## PPP1R13B – Apoptosis-stimulating of p53 protein 1, Homo sapiens

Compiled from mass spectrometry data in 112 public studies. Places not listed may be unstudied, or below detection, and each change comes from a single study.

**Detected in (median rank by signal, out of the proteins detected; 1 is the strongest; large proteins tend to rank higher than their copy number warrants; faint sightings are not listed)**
- iPSC-derived retinal pigment epithelium	#1400 of 7600 (1 study)
- testis	#2000 of 5700 (1 study)
- CA1 region of hippocampus	#2100 of 5300 (1 study)
- MDA-MB-415 cells	#2000 of 4000 (1 study)
- MCF7 and T47D cells	#2800 of 7400 (1 study)
- Hs 578T cells	#2700 of 5500 (1 study)
- T47D cells	#2500 of 4800 (2 studies, 2400 to 2700)
- HCC1937 cells	#2300 of 4100 (1 study)
- retinal pigment epithelium	#3100 of 7100 (1 study)
- NB1 cells	#3400 of 8300 (2 studies, 3000 to 3800)
- dermal microvascular endothelial cells	#3100 of 6700 (2 studies, 2400 to 3900)
- iPSC-derived cardiomyocytes	#3700 of 8800 (2 studies, 3100 to 4200)
- heart left ventricle	#3300 of 6800 (2 studies, 2900 to 3800)
- prefrontal cortex	#3700 of 8500 (1 study)
- BT-20 cells	#2600 of 4000 (1 study)
- blood outgrowth endothelial cells	#3800 of 8300 (1 study)
- D283 Med cells	#4100 of 9600 (1 study)
- Mast97 cells	#3900 of 8700 (1 study)
- liver endothelial cells	#3900 of 8400 (1 study)
- brain endothelial cells	#3900 of 8500 (1 study)
- SK-N-BE(2) cells	#3300 of 6000 (1 study)
- KCNR cells	#4000 of 8700 (1 study)
- cardiac endothelial cells	#4000 of 8400 (1 study)
- kidney tubules	#3100 of 5000 (1 study)
- aortic endothelial cells	#4100 of 8600 (1 study)
- 22Rv1 cells	#3800 of 7300 (1 study)
- iPSC-derived neurons	#3600 of 6600 (1 study)
- kidney endothelial cells	#4100 of 8500 (1 study)
- lung endothelial cells	#4100 of 8500 (1 study)
- HaCaT cells (Homo sapiens with Human alphaherpesvirus 1)	#3500 of 5800 (1 study)
- LS180 cells	#4800 of 11000 (1 study)
- colon goblet cells	#3800 of 6800 (1 study)
- pancreatic cancer cells	#3600 of 6300 (1 study)
- SH-SY5Y cells	#4500 of 9000 (4 studies, 3300 to 5200)
- BE(2)-C cells	#4100 of 7400 (1 study)
- HepG2 cells	#4400 of 8400 (2 studies, 2500 to 6200)
- Merkel cell carcinoma xenograft tumor (Homo sapiens with Mus musculus)	#5000 of 11000 (1 study)
- HEK293T cells	#4400 of 7800 (8 studies, middle half 3700 to 5200)
- HaCaT cells	#4500 of 8400 (3 studies, 3700 to 5000)
- MCF-7 cells	#4200 of 7300 (12 studies, middle half 3000 to 4700)
- Huh7 cells	#5200 of 11000 (1 study)
- MDA-MB-468 cells	#5200 of 11000 (1 study)
- cardiac organoids	#4100 of 6600 (1 study)
- urothelial cells	#4400 of 7500 (1 study)
- HUVEC	#4800 of 8900 (2 studies, 3400 to 6200)
- LNCaP AI cells	#4200 of 6700 (1 study)
- AsPC-1 cells	#4200 of 6700 (1 study)
- urothelial cells (Homo sapiens with BK polyomavirus)	#4500 of 7500 (1 study)
- HEK293 cells	#4700 of 8200 (3 studies, 4300 to 5200)
- HAP1 cells	#4700 of 8300 (2 studies, 3700 to 5700)
- 1321N1 cells	#5400 of 11000 (1 study)
- MCF10A cells	#4300 of 6800 (2 studies, 3900 to 4700)
- colon organoids	#4500 of 7500 (1 study)
- COR-L24 cells	#4800 of 8500 (1 study)
- VCaP cells	#4500 of 7100 (1 study)
- Flp-In 293 cells	#4700 of 7700 (1 study)
- renal proximal tubular epithelial cells	#4700 of 7500 (1 study)
- SKOV3-IP1 cells	#4300 of 6300 (1 study)
- Ishikawa cells	#4500 of 6800 (1 study)
- MAST109 cells	#5100 of 8700 (1 study)
- SW1990 cells	#4600 of 7000 (1 study)
- KYSE-270 cells	#5100 of 8300 (1 study)
- U937 cells	#4800 of 7300 (1 study)
- renal proximal tubular epithelial cells (Homo sapiens with BK polyomavirus)	#4900 of 7500 (1 study)
- Jurkat cells	#5200 of 8400 (3 studies, 4400 to 6000)
- lymphoma cell lines	#5600 of 9100 (1 study)
- SW1463 cells	#5400 of 8600 (1 study)
- HCT116 cells	#6100 of 11000 (1 study)
- ARPE-19 cells	#5300 of 8300 (1 study)
- GSC456 glioblastoma stem cells	#4900 of 7000 (1 study)
- lung	#5800 of 9800 (2 studies, 5600 to 6000)
- MEL202 R625G-DEG cells	#5400 of 7900 (1 study)
- HT-1080 cells	#5800 of 8900 (1 study)
- endothelial colony forming cells	#5700 of 8300 (1 study)
- prostate cancer cells	#6300 of 9600 (1 study)

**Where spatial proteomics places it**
- nucleus	U2OS cells
- cytosol, including cytoskeleton	U251 cells
- plasma membrane (UniProt gives cytoplasm and nucleus)	HEK293 cells

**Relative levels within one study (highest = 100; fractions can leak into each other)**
- autonomic ganglia cancer cell lines 100, ovary cancer cell lines 87, prostate cancer cell lines 86, endometrium cancer cell lines 76, down to haematopoietic and lymphoid cancer cell lines 31
- MCF7 cells 100, LCC2 cells 77, HCC1937 cells 74, HCC1187 cells 66, down to BT-549 cells 26
- NALM-16 cells 100, CCRF-CEM cells 85, HAL-01 cells 80, REH cells 69, down to Kasumi-10 cells 11

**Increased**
- SARS-CoV-2 infection (24 h) vs mock, in human Calu-3 cells: 1.4-fold (n=3)
- Ngn2-induced neurons (18 days) vs hiPSCs, in human hiPSC-derived Ngn2-induced neurons vs human hiPSCs: 2.4-fold (n=2)
- day 1 vs day 0 of neuronal differentiation, in H9 human embryonic stem cells differentiating into induced neurons by NGN2 induction: 3.6-fold (n=2)
- day 2 vs day 0 of neuronal differentiation, in H9 human embryonic stem cells differentiating into induced neurons by NGN2 induction: 3.7-fold (n=2)
- day 4 vs day 0 of neuronal differentiation, in H9 human embryonic stem cells differentiating into induced neurons by NGN2 induction: 2-fold (n=2)
- day 6 vs day 0 of neuronal differentiation, in H9 human embryonic stem cells differentiating into induced neurons by NGN2 induction: 1.7-fold (n=2)
- day 60 vs day 5 of maturation, wild type, in human iPSC-derived cardiomyocytes: 5.4-fold (n=3)
- day 17 of differentiation vs day 0, in human induced pluripotent stem cells differentiated into keratinocytes in culture: 1.8-fold (n=5)
- day 21 of neuronal differentiation vs undifferentiated iPSCs, in human KOLF2.1J iPSCs differentiated into neurons in culture: quantified only in day 21 (n=5)
- day 28 of neuronal differentiation vs undifferentiated iPSCs, in human KOLF2.1J iPSCs differentiated into neurons in culture: quantified only in day 28 (n=5)
- EZH2 inhibitor vs DMSO, in human OCI-Ly18 diffuse large B cell lymphoma cells: 2.7-fold (n=4)
- RMC-7977 (168 h) vs DMSO, in human PANC-1 pancreatic cancer cells: 1.5-fold (n=3)
- FT671 vs DMSO, undifferentiated, in human SH-SY5Y neuroblastoma cells: 1.6-fold (n=3)

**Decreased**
- hypoxia (1% O2, 1 week) vs normoxia (21% O2), in human HEK293 wild-type cells: quantified only in Normoxia (n=3)
- Torin2 (24 h) vs DMSO, in human HMC3 microglial cells: 2.3-fold (n=3)
- PHD2 and GSTP1 double knockout vs control, in human HT29 colorectal cancer cells: quantified only in Control (n=3)
- day 10 vs day 0 of neuronal differentiation, in H9 human embryonic stem cells differentiating into induced neurons by NGN2 induction: 2.4-fold (n=2)
- compound T (48 h) vs DMSO, in human LNCaP cells: 1.6-fold (n=3)
- IFN-γ (48 h) vs no IFN-γ, both with negative control siRNA, in human NCI-H1944 lung adenocarcinoma cells: 1.4-fold (n=3)
- IFN-γ (48 h) vs no IFN-γ, both with PTP4A1 siRNA, in human NCI-H1944 lung adenocarcinoma cells: 1.3-fold (n=3)
- 12 h after enzymatic dissociation vs undissociated monolayer, in human induced pluripotent stem cell-derived retinal pigment epithelium monolayers: 1.4-fold (n=3)
- 100 mM ethanol for 48 h vs untreated, in human VL-17A cells (HepG2 derivative overexpressing alcohol dehydrogenase and CYP2E1): 1.5-fold (n=5)

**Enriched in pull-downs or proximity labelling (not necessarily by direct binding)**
- FLAG-SPSB1 pull-down vs empty vector pull-down, in anti-FLAG pull-downs from human 293FT cells: quantified only in SPSB1 bait (n=4)
- PP1alpha pull-down vs GFP alone, in Strep-Tactin pull-downs from human HEK293 Flp-In T-REx cells stably expressing Strep-HA tagged bait proteins: quantified only in PP1alpha bait (n=3)
- PSMA4-miniTurbo pull-down vs miniTurbo-only control pull-down, both untreated, in streptavidin pull-downs of biotinylated proteins from human HEK293 (Flp-In T-REx) cells expressing PSMA4-miniTurbo vs streptavidin pull-downs of biotinylated proteins from human HEK293 (Flp-In T-REx) cells expressing miniTurbo alone: 2.5-fold (n=4)
- anti-CCT3 IP vs mock IgG IP, nuclear fraction, in pull-downs from the nuclear fraction of DSP-crosslinked human HEK293-F cells: quantified only in nucleus CCT3 (n=4)
- miniTurbo-CSNK1G1 (30 min biotin) vs miniTurbo-V5 alone (60 min biotin), in streptavidin pull-downs from human HEK293T cells: quantified only in CK1γ1 bait (n=3)
- TRMT112-BirA* pull-down vs BirA* alone, in BioID streptavidin pull-downs from human HEK293T cells: 2.7-fold (n=5)
- wild-type ZFP36L1-APEX2 pull-down vs GFP-APEX2 control, in streptavidin pull-downs of APEX2-labelled proteins from human HEK293T cells expressing APEX2 fusion constructs: 2.3-fold (n=3)
- PRICKLE2 miniTurboID vs miniTurboID alone, in streptavidin pull-downs of biotinylated proteins from human HEK293 T-REx cells expressing miniTurboID-V5: 3.2-fold (n=5)
- PRICKLE3 miniTurboID vs miniTurboID alone, in streptavidin pull-downs of biotinylated proteins from human HEK293 T-REx cells expressing miniTurboID-V5: 7.6-fold (n=5)
- BirA-alpha-catenin pull-down vs BirA empty vector, in streptavidin pull-downs from human HLF hepatocellular carcinoma cells expressing doxycycline-induced BirA-tagged proteins: quantified only in BirA-CTNNA1 (n=3)

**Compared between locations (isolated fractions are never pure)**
- membrane/organelle fraction vs cytosol, resting cells, in Homo sapiens CD4+ T cells: 1.7-fold lower (n=3)
- immortalized HCMEC/D3 cells vs primary HBMVEC, in Homo sapiens: 1.7-fold lower (n=3)

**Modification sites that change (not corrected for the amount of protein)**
- S332 phosphorylation (Q96KQ4): 10% serum (10 min) vs untreated, in human HaCaT cells: 3.3-fold lower (n=4)
- S335 phosphorylation (Q96KQ4): 30 min anti-IgM stimulation vs unstimulated, both with DMSO solvent, in human BL-2 Burkitt lymphoma cells: 2-fold higher (n=2)
- S335 phosphorylation (Q96KQ4): 10% serum (10 min) vs untreated, in human BT-474 cells: 3.9-fold higher (n=4)
- S486 phosphorylation (Q96KQ4): 30 min anti-IgM stimulation vs unstimulated, both with DMSO solvent, in human BL-2 Burkitt lymphoma cells: 1.4-fold higher (n=2)
- S486 phosphorylation (Q96KQ4): MRTX1257 (24 h) vs DMSO, in human MIA PaCa-2 pancreatic cancer cells: 1.4-fold higher (n=4)
- S514 and/or S515 phosphorylation (Q96KQ4): monkeypox virus infection (24 h) vs mock, in human foreskin fibroblast HFF-1 cells: 2-fold higher (n=5)
- S566 phosphorylation (Q96KQ4): vvDD-IL2 vaccinia virus infection vs mock, in human PANC-1 pancreatic carcinoma cells: 1.7-fold lower (n=4)
- S566 phosphorylation (Q96KQ4): 1 day vs 0 min of differentiation, in human pluripotent stem cells differentiating into cerebral organoids: 1.6-fold lower (n=4)
- S566 phosphorylation (Q96KQ4): 4 days vs 0 min of differentiation, in human pluripotent stem cells differentiating into cerebral organoids: 3.3-fold lower (n=4)
- S566 phosphorylation (Q96KQ4): 8 days vs 0 min of differentiation, in human pluripotent stem cells differentiating into cerebral organoids: 2-fold lower (n=4)
- S671 phosphorylation (Q96KQ4): cisplatin for 24 h vs untreated, V5-CT45 cells, in human OVCAR5 ovarian cancer cells: 1.9-fold lower (n=4)
- S671 phosphorylation (Q96KQ4): 1 day vs 0 min of differentiation, in human pluripotent stem cells differentiating into cerebral organoids: 1.3-fold lower (n=4)
- S671 phosphorylation (Q96KQ4): 4 days vs 0 min of differentiation, in human pluripotent stem cells differentiating into cerebral organoids: 1.8-fold lower (n=4)
- S671 phosphorylation (Q96KQ4): 8 days vs 0 min of differentiation, in human pluripotent stem cells differentiating into cerebral organoids: 1.7-fold lower (n=4)
- S681 phosphorylation (Q96KQ4): MRTX1257 (24 h) vs DMSO, in human NCI-H358 lung cancer cells: 1.6-fold lower (n=4)
- S681 phosphorylation (Q96KQ4): 10% serum (10 min) vs untreated, in human ML-1 cells: 11-fold higher (n=4)
- S681 phosphorylation (Q96KQ4): LB-100 (4 µM, 12 h) vs untreated, in human SW-480 colorectal adenocarcinoma cells: 1.6-fold higher (n=4)
- S710 phosphorylation (Q96KQ4): CT45 siRNA vs control siRNA, untreated, in human 59M ovarian cancer cells: 1.9-fold lower (n=4)
- S710 phosphorylation (Q96KQ4): CT45 siRNA vs control siRNA, carboplatin, in human 59M ovarian cancer cells: 2.2-fold lower (n=4)
- S710 phosphorylation (Q96KQ4): long-term estrogen-deprived (LTED) cells in their own estrogen-free medium vs parental cells in normal medium, in human MCF7 breast cancer cells: 21-fold higher (n=3)
- S710 phosphorylation (Q96KQ4): 10% serum (10 min) vs untreated, in human ML-1 cells: 1.8-fold higher (n=4)
- S710 phosphorylation (Q96KQ4): 4 days vs 0 min of differentiation, in human pluripotent stem cells differentiating into cerebral organoids: 1.9-fold lower (n=4)
- S710 phosphorylation (Q96KQ4): LB-100 (4 µM, 12 h) vs untreated, in human SW-480 colorectal adenocarcinoma cells: 1.7-fold higher (n=4)
- T476 phosphorylation (Q96KQ4): 10% serum (10 min) vs untreated, in human HepG2 cells: 13-fold higher (n=4)